Conserved protein (Rv2161c), Mycobacterium tuberculosis [O06216]

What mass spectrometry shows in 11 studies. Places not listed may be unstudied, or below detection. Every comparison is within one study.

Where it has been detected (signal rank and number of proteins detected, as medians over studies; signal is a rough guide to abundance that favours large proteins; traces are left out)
- cultured cells; #390 of 2100 (10 studies, middle half 240 to 560)

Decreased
- Mycobacterium tuberculosis H37Rv cultures in Sauton's medium | zinc-limited vs zinc-replete medium | 3.5× (n=3)
- Mycobacterium tuberculosis H37Ra cells grown in 7H9 medium with OADC | corramycin (0.125x MIC, 5 d) vs DMSO | 4.6× (n=4)
- culture filtrate of Mycobacterium tuberculosis clinical isolate S169 cultures | acid stress pH 4.5 vs pH 6.5 | 3.9× (n=3)
- culture supernatant of Mycobacterium tuberculosis | streptomycin and telaprevir vs streptomycin alone | 1.9× (n=3)